## SSC4D Scavenger receptor cysteine-rich domain-containing group B protein, Homo sapiens [Q8WTU2]

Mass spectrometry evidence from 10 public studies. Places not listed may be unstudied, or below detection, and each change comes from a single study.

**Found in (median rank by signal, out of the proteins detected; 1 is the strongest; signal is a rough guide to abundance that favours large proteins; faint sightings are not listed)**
* U2OS cells	no. 5300 of 8700 (3 studies, 4300 to 6100)
* iPSC-derived cardiomyocytes	no. 6400 of 11000 (1 study)

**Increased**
* Torin plus ATR inhibitor vs Torin alone [cultured human cells (FamB set)]: 3× (n=4)
* day 17 of differentiation vs day 0 [human induced pluripotent stem cells differentiated into keratinocytes in culture]: quantified only in Day 17 (n=5)
* passage 0 vs day 17 of differentiation [human induced pluripotent stem cells differentiated into keratinocytes in culture]: 2.5× (n=5)
* Nutlin-3a (24 h) vs DMSO, in parental cells [human U2OS osteosarcoma cells]: 1.6× (n=10)

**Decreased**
* Torin plus CK2 inhibitor vs Torin alone [cultured human cells (FamB set)]: 1.6× (n=4)
* PRMT6 knockout vs none, both in JMJD5 knockout cells [human HepG2 cells]: 2.2× (n=3)
* Ngn2-induced neurons (18 days) vs hiPSCs [human hiPSC-derived Ngn2-induced neurons vs human hiPSCs]: 9.6× (n=2)
* CPSF6 knockdown vs non-silencing control, both at 37 °C [human U-2 OS osteosarcoma cells]: quantified only in control 37 °C (n=4)